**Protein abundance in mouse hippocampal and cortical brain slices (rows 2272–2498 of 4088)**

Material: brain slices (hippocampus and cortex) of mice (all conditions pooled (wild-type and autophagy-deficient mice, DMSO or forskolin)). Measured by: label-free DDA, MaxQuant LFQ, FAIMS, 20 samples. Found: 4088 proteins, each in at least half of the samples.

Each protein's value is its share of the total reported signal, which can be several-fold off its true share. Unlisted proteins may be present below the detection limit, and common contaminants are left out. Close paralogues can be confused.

gene,accession,protein_name,amount (ppm),seen_in
Trnt1,Q8K1J6,"CCA tRNA nucleotidyltransferase 1, mitochondrial",34,20/20
Snrpd1,P62315,Small nuclear ribonucleoprotein Sm D1,34,20/20
Larp1,Q6ZQ58,La-related protein 1,34,20/20
Cdh10,P70408,Cadherin-10,34,20/20
Ddhd1,Q80YA3,Phospholipase DDHD1,34,20/20
Coro2a,Q8C0P5,Coronin-2A,34,20/20
Ubp1,Q811S7,Upstream-binding protein 1,34,20/20
Pitpnc1,Q8K4R4,Cytoplasmic phosphatidylinositol transfer protein 1,34,20/20
Arhgap21,Q6DFV3,Rho GTPase-activating protein 21,34,20/20
Prrc2a,Q7TSC1,Protein PRRC2A,33,20/20
Acot2,Q9QYR9,"Acyl-coenzyme A thioesterase 2, mitochondrial",33,20/20
Rnmt,Q9D0L8,mRNA cap guanine-N(7) methyltransferase,33,20/20
Lars2,Q8VDC0,"Probable leucine--tRNA ligase, mitochondrial",33,20/20
Msn,P26041,Moesin,33,20/20
Cpd,O89001,Carboxypeptidase D,33,20/20
Naa15,Q80UM3,"N-alpha-acetyltransferase 15, NatA auxiliary subunit",33,20/20
Polr2h,Q923G2,"DNA-directed RNA polymerases I, II, and III subunit RPABC3",33,18/20
Gtf2i,Q9ESZ8,General transcription factor II-I,33,20/20
Hecw1,Q8K4P8,E3 ubiquitin-protein ligase HECW1,33,20/20
Pdpk1,Q9Z2A0,3-phosphoinositide-dependent protein kinase 1,33,20/20
Clybl,Q8R4N0,"Citramalyl-CoA lyase, mitochondrial",33,20/20
Bod1l,E9Q6J5,Biorientation of chromosomes in cell division protein 1-like 1,33,10/20
Dcps,Q9DAR7,m7GpppX diphosphatase,33,20/20
Txndc17,Q9CQM5,Thioredoxin domain-containing protein 17,33,20/20
Dock7,Q8R1A4,Dedicator of cytokinesis protein 7,33,20/20
Vps36,Q91XD6,Vacuolar protein-sorting-associated protein 36,33,20/20
Pex5,O09012,Peroxisomal targeting signal 1 receptor,33,20/20
Cat,P24270,Catalase,33,20/20
Ankrd28,Q505D1,Serine/threonine-protein phosphatase 6 regulatory ankyrin repeat subunit A,33,20/20
Ppfia4,B8QI36,Liprin-alpha 4,33,20/20
Nup214,Q80U93,Nuclear pore complex protein Nup214,33,20/20
Lysmd2,Q9D7V2,LysM and putative peptidoglycan-binding domain-containing protein 2,33,20/20
Lyst,P97412,Lysosomal-trafficking regulator,33,20/20
Serpinc1,P32261,Antithrombin-III,33,18/20
Golgb1,E9QAH1,Golgin B1,33,20/20
Astn2,Q80Z10,Astrotactin-2,32,20/20
Ralgapa1,Q6GYP7,Ral GTPase-activating protein subunit alpha-1,32,20/20
Asphd2,Q80VP9,Aspartate beta-hydroxylase domain-containing protein 2,32,20/20
Dmac2l,Q9CRA7,"ATP synthase subunit s, mitochondrial",32,20/20
Scrn3,Q3TMH2,Secernin-3,32,20/20
Golga3,P55937,Golgin subfamily A member 3,32,20/20
Clec2l,P0C7M9,C-type lectin domain family 2 member L,32,20/20
Mrps9,Q9D7N3,Small ribosomal subunit protein uS9m,32,20/20
Carm1,Q9WVG6,Histone-arginine methyltransferase CARM1,32,20/20
Ptn,P63089,Pleiotrophin,32,20/20
Clcn3,P51791,H(+)/Cl(-) exchange transporter 3,32,20/20
Gfod1,Q3UHD2,Glucose-fructose oxidoreductase domain-containing protein 1,32,20/20
Klhl22,Q99JN2,Kelch-like protein 22,32,20/20
Srp68,Q8BMA6,Signal recognition particle subunit SRP68,32,20/20
Oxsm,Q9D404,"3-oxoacyl-[acyl-carrier-protein] synthase, mitochondrial",32,20/20
Ccar1,Q8CH18,Cell division cycle and apoptosis regulator protein 1,32,20/20
Sdf2,Q9DCT5,Stromal cell-derived factor 2,32,20/20
Kirrel3,Q8BR86,Kin of IRRE-like protein 3,32,20/20
Slc25a20,Q9Z2Z6,Mitochondrial carnitine/acylcarnitine carrier protein,32,20/20
Gtpbp1,O08582,GTP-binding protein 1,32,20/20
Trpv2,Q9WTR1,Transient receptor potential cation channel subfamily V member 2,32,20/20
Mrps27,Q8BK72,Small ribosomal subunit protein mS27,32,20/20
Slc30a1,Q60738,Proton-coupled zinc antiporter SLC30A1,32,20/20
Mrps22,Q9CXW2,Small ribosomal subunit protein mS22,32,20/20
Acad8,Q9D7B6,"Isobutyryl-CoA dehydrogenase, mitochondrial",32,20/20
Sh2d5,Q8JZW5,SH2 domain-containing protein 5,32,20/20
Pgls,Q9CQ60,6-phosphogluconolactonase,32,20/20
Eci2,Q9WUR2,Enoyl-CoA delta isomerase 2,32,20/20
Nploc4,P60670,Nuclear protein localization protein 4 homolog,32,20/20
Acsf3,Q3URE1,"Malonate--CoA ligase ACSF3, mitochondrial",32,20/20
Rraga/Rragb,Q80X95,Ras-related GTP-binding protein A,32,20/20
Plxnc1,Q9QZC2,Plexin-C1,32,20/20
Ankfy1,Q810B6,Rabankyrin-5,32,20/20
Apex1,P28352,DNA repair nuclease/redox regulator APEX1,32,20/20
Znf207,Q9JMD0,BUB3-interacting and GLEBS motif-containing protein ZNF207,32,20/20
Cpox,P36552,"Oxygen-dependent coproporphyrinogen-III oxidase, mitochondrial",32,20/20
Selenom,Q8VHC3,Selenoprotein M,32,20/20
Usp24,B1AY13,Ubiquitin carboxyl-terminal hydrolase 24,32,20/20
Hnrnpf,Q9Z2X1,Heterogeneous nuclear ribonucleoprotein F,31,20/20
Tspan2,Q922J6,Tetraspanin-2,31,20/20
Sorbs1,Q62417,Sorbin and SH3 domain-containing protein 1,31,20/20
Atp5mg,Q9CPQ8,"ATP synthase F(0) complex subunit g, mitochondrial",31,20/20
Aip,O08915,AH receptor-interacting protein,31,20/20
Mpp1,P70290,55 kDa erythrocyte membrane protein,31,20/20
Mecr,Q9DCS3,"Enoyl-[acyl-carrier-protein] reductase, mitochondrial",31,20/20
Prpf40a,Q9R1C7,Pre-mRNA-processing factor 40 homolog A,31,20/20
Faim2,Q8K097,Protein lifeguard 2,31,20/20
Rhog,P84096,Rho-related GTP-binding protein RhoG,31,20/20
Eef1e1,Q9D1M4,Eukaryotic translation elongation factor 1 epsilon-1,31,20/20
Pakap,O54931,PALM2-AKAP2 fusion protein,31,20/20
Spryd4,Q91WK1,SPRY domain-containing protein 4,31,20/20
Timm8b,P62077,Mitochondrial import inner membrane translocase subunit Tim8 B,31,20/20
Cpne5,Q8JZW4,Copine-5,31,16/20
Ctnna1,P26231,Catenin alpha-1,31,20/20
Bmpr2,O35607,Bone morphogenetic protein receptor type-2,31,20/20
Ipo9,Q91YE6,Importin-9,31,20/20
Birc6,O88738,Dual E2 ubiquitin-conjugating enzyme/E3 ubiquitin-protein ligase BIRC6,31,20/20
Mrpl13,Q9D1P0,Large ribosomal subunit protein uL13m,31,20/20
Cd34,Q64314,Hematopoietic progenitor cell antigen CD34,31,20/20
Sdhc,Q9CZB0,"Succinate dehydrogenase cytochrome b560 subunit, mitochondrial",31,16/20
Bcap29,Q61334,B-cell receptor-associated protein 29,31,20/20
Specc1,Q5SXY1,Cytospin-B,31,20/20
Gapvd1,Q6PAR5,GTPase-activating protein and VPS9 domain-containing protein 1,31,20/20
Plcb4,Q91UZ1,Phosphoinositide phospholipase C,31,20/20
Cyb5b,Q9CQX2,Cytochrome b5 type B,31,20/20
Map7d1,A2AJI0,MAP7 domain-containing protein 1,31,20/20
Bpgm,P15327,Bisphosphoglycerate mutase,31,20/20
Arl6,O88848,ADP-ribosylation factor-like protein 6,31,16/20
Supt5h,O55201,Transcription elongation factor SPT5,31,20/20
Nherf2,Q9JHL1,Na(+)/H(+) exchange regulatory cofactor NHE-RF2,30,20/20
Plbd2,Q3TCN2,Putative phospholipase B-like 2,30,20/20
Tpbg,Q9Z0L0,Trophoblast glycoprotein,30,15/20
Sdk2,Q6V4S5,Protein sidekick-2,30,20/20
Wdr44,Q6NVE8,WD repeat-containing protein 44,30,20/20
Selenbp2/Selenbp1,Q63836,Selenium-binding protein 2,30,20/20
Sf3b5,Q923D4,Splicing factor 3B subunit 5,30,20/20
Cad,B2RQC6,Multifunctional protein CAD,30,20/20
Tagln,P37804,Transgelin,30,20/20
Slc25a51,Q5HZI9,Mitochondrial nicotinamide adenine dinucleotide transporter SLC25A51,30,20/20
Ccdc88a,Q5SNZ0,Girdin,30,20/20
Sh3bgrl2,Q8BG73,SH3 domain-binding glutamic acid-rich-like protein 2,30,18/20
Cmc2,Q8K199,COX assembly mitochondrial protein 2 homolog,30,20/20
Dag1,Q62165,Dystroglycan 1,30,20/20
Tmem9b,Q9JJR8,Transmembrane protein 9B,30,20/20
Nck2,O55033,Cytoplasmic protein NCK2,30,20/20
Des,P31001,Desmin,30,18/20
Cdc5l,Q6A068,Cell division cycle 5-like protein,30,20/20
Gss,P51855,Glutathione synthetase,30,20/20
Trim32,Q8CH72,E3 ubiquitin-protein ligase TRIM32,30,20/20
Ralbp1,Q62172,RalA-binding protein 1,30,20/20
Ccny,Q8BGU5,Cyclin-Y,30,20/20
Arpp19,P56212,cAMP-regulated phosphoprotein 19,30,20/20
Prxl2b,Q9DB60,Prostamide/prostaglandin F synthase,30,20/20
Wipf3,P0C7L0,WAS/WASL-interacting protein family member 3,30,20/20
Mras,O08989,Ras-related protein M-Ras,30,19/20
Bub3,Q9WVA3,Mitotic checkpoint protein BUB3,30,19/20
Pycr3,Q9DCC4,Pyrroline-5-carboxylate reductase 3,30,17/20
Ocrl,Q6NVF0,Inositol polyphosphate 5-phosphatase OCRL,29,20/20
Cpt2,P52825,"Carnitine O-palmitoyltransferase 2, mitochondrial",29,20/20
Vps41,Q5KU39,Vacuolar protein sorting-associated protein 41 homolog,29,20/20
Arih1,Q9Z1K5,E3 ubiquitin-protein ligase ARIH1,29,20/20
Reep2,Q8VCD6,Receptor expression-enhancing protein 2,29,19/20
Plcd1,Q8R3B1,"1-phosphatidylinositol 4,5-bisphosphate phosphodiesterase delta-1",29,20/20
Ufc1,Q9CR09,Ubiquitin-fold modifier-conjugating enzyme 1,29,20/20
Lrp1b,Q9JI18,Low-density lipoprotein receptor-related protein 1B,29,20/20
Hccs,P53702,Holocytochrome c-type synthase,29,20/20
Dhx30,Q99PU8,ATP-dependent RNA helicase DHX30,29,20/20
Atp13a1,Q9EPE9,Endoplasmic reticulum transmembrane helix translocase,29,20/20
Abcd3,P55096,ATP-binding cassette sub-family D member 3,29,20/20
Iqgap2,Q3UQ44,Ras GTPase-activating-like protein IQGAP2,29,20/20
Jcad,Q5DTX6,Junctional cadherin 5-associated protein,29,20/20
Tmem201,A2A8U2,Transmembrane protein 201,29,20/20
Dnaja3,Q99M87,"DnaJ homolog subfamily A member 3, mitochondrial",29,20/20
Gfus,P23591,GDP-L-fucose synthase,29,20/20
Magohb/Magoh,Q9CQL1,Protein mago nashi homolog 2,29,20/20
Slc7a10,P63115,Asc-type amino acid transporter 1,29,20/20
Man2c1,Q91W89,Alpha-mannosidase 2C1,29,20/20
Cdc23,Q8BGZ4,Cell division cycle protein 23 homolog,29,20/20
Sec24c,A0A286YDI8,"SEC24 homolog C, COPII coat complex component",29,20/20
Sdf2l1,Q9ESP1,Stromal cell-derived factor 2-like protein 1,29,20/20
Nans,Q99J77,N-acetylneuraminate-9-phosphate synthase,29,20/20
Nagk,Q9QZ08,N-acetyl-D-glucosamine kinase,29,20/20
Sars2,Q9JJL8,"Serine--tRNA ligase, mitochondrial",29,20/20
Slc4a3,P16283,Anion exchange protein 3,29,20/20
Acap2,Q6ZQK5,"Arf-GAP with coiled-coil, ANK repeat and PH domain-containing protein 2",29,20/20
Cox17,P56394,Cytochrome c oxidase copper chaperone,29,20/20
Ndufb6,Q3UIU2,NADH dehydrogenase [ubiquinone] 1 beta subcomplex subunit 6,29,20/20
Rps6ka3,P18654,Ribosomal protein S6 kinase alpha-3,29,20/20
Ppm1g,Q61074,Protein phosphatase 1G,29,20/20
Anp32b,Q9EST5,Acidic leucine-rich nuclear phosphoprotein 32 family member B,29,20/20
Cpsf7,Q8BTV2,Cleavage and polyadenylation specificity factor subunit 7,29,20/20
Fbxo21,Q8VDH1,F-box only protein 21,29,20/20
Aacs,Q9D2R0,Acetoacetyl-CoA synthetase,29,20/20
Wdr45b,Q9CR39,WD repeat domain phosphoinositide-interacting protein 3,29,20/20
Chmp1b2/Chmp1b1,Q9CQD4,Charged multivesicular body protein 1B2,29,19/20
Gnal,Q8CGK7,Guanine nucleotide-binding protein G(olf) subunit alpha,29,20/20
Eif3f,Q9DCH4,Eukaryotic translation initiation factor 3 subunit F,29,20/20
Ap3s1,Q9DCR2,AP-3 complex subunit sigma-1,29,20/20
Itgb1,P09055,Integrin beta-1,28,20/20
Smcr8,Q3UMB5,Guanine nucleotide exchange protein SMCR8,28,20/20
Acadm,P45952,"Medium-chain specific acyl-CoA dehydrogenase, mitochondrial",28,20/20
Tmed7,E9Q7G1,Transmembrane emp24 domain-containing protein 7,28,20/20
Pnkd,Q69ZP3,Probable thioesterase PNKD,28,20/20
Tom1,O88746,Target of Myb1 membrane trafficking protein,28,20/20
Celf1,P28659,CUGBP Elav-like family member 1,28,20/20
Map1lc3a,Q91VR7,Microtubule-associated protein 1 light chain 3 alpha,28,20/20
Pef1,Q8BFY6,Peflin,28,15/20
Sardh,Q99LB7,"Sarcosine dehydrogenase, mitochondrial",28,20/20
Fmr1,P35922,Fragile X messenger ribonucleoprotein 1,28,20/20
Stim2,P83093,Stromal interaction molecule 2,28,20/20
Traf3,Q60803,TNF receptor-associated factor 3,28,20/20
Znf326,O88291,DBIRD complex subunit ZNF326,28,20/20
Uchl5,Q9WUP7,Ubiquitin carboxyl-terminal hydrolase isozyme L5,28,20/20
Rbfox3,Q8BIF2,RNA binding protein fox-1 homolog 3,28,20/20
Lmtk3,A0A3B2WCD2,non-specific serine/threonine protein kinase,28,20/20
Kcnb1,Q03717,Potassium voltage-gated channel subfamily B member 1,28,20/20
Lrrc8a,Q80WG5,Volume-regulated anion channel subunit LRRC8A,28,20/20
Pitpnm3,Q3UHE1,Membrane-associated phosphatidylinositol transfer protein 3,28,20/20
Csnk1a1,Q8BK63,Casein kinase I isoform alpha,28,20/20
Slc4a8,Q8JZR6,Electroneutral sodium bicarbonate exchanger 1,28,20/20
Cmpk2,Q3U5Q7,"UMP-CMP kinase 2, mitochondrial",28,20/20
Hsbp1,Q9CQZ1,Heat shock factor-binding protein 1,28,18/20
Mrtfb,P59759,Myocardin-related transcription factor B,28,20/20
Scarb2,O35114,Lysosome membrane protein 2,28,20/20
Ggct,Q9D7X8,Gamma-glutamylcyclotransferase,28,20/20
Tapt1,Q4VBD2,Transmembrane anterior posterior transformation protein 1,28,20/20
Cntnap5a,Q0V8T9,Contactin-associated protein like 5-1,28,20/20
Gria4,G5E863,Glutamate receptor,28,18/20
Epdr1,Q99M71,Mammalian ependymin-related protein 1,28,18/20
Tpm2,P58774,Tropomyosin beta chain,28,19/20
Dnajc8,Q6NZB0,DnaJ homolog subfamily C member 8,28,20/20
Kcna6,Q61923,Potassium voltage-gated channel subfamily A member 6,28,20/20
Snrpc,Q62241,U1 small nuclear ribonucleoprotein C,28,15/20
L2hgdh,Q91YP0,"L-2-hydroxyglutarate dehydrogenase, mitochondrial",28,20/20
Maip1,Q8BHE8,"m-AAA protease-interacting protein 1, mitochondrial",28,17/20
Q8C3W1,Q8C3W1,Uncharacterized protein C1orf198 homolog,28,20/20
Sec24b,Q80ZX0,"SEC24 homolog B, COPII coat complex component",28,20/20
Ociad1,Q9CRD0,OCIA domain-containing protein 1,27,20/20
Sf1,Q64213,Splicing factor 1,27,18/20
Ephb2,P54763,Ephrin type-B receptor 2,27,20/20
Myg1,Q9JK81,MYG1 exonuclease,27,20/20
Ccdc93,Q7TQK5,Coiled-coil domain-containing protein 93,27,20/20
Snu13,Q9D0T1,NHP2-like protein 1,27,20/20
Spred1,Q924S8,"Sprouty-related, EVH1 domain-containing protein 1",27,20/20
Mtap,Q9CQ65,S-methyl-5'-thioadenosine phosphorylase,27,20/20
Lifr,P42703,Leukemia inhibitory factor receptor,27,19/20
Rpl22l1,Q9D7S7,Ribosomal protein eL22-like 1,27,16/20
Washc4,Q3UMB9,WASH complex subunit 4,27,20/20
Cntnap4,Q99P47,Contactin-associated protein-like 4,27,20/20
Eif3m,Q99JX4,Eukaryotic translation initiation factor 3 subunit M,27,20/20
Htatsf1,Q8BGC0,17S U2 SnRNP complex component HTATSF1,27,20/20
Coq9,Q8K1Z0,"Ubiquinone biosynthesis protein COQ9, mitochondrial",27,20/20